# STAM2 (Signal transducing adaptor molecule 2) in Sus scrofa

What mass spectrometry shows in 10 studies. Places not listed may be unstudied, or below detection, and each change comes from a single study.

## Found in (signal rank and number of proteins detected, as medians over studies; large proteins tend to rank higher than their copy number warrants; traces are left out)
granulosa cells  #390 of 3100 (1 study)
anterior pituitary cells  #760 of 6400 (1 study)
endometrium  #1000 of 5100 (1 study)
pancreatic ductal organoids  #3300 of 8300 (1 study)
pituitary gland  #3200 of 6400 (1 study)
lung  #3300 of 6100 (1 study)
cerebral cortex  #2900 of 4600 (1 study)
lung  #3000 of 4600 (1 study)
liver  #3500 of 5600 (1 study)
pancreas  #4200 of 6900 (1 study)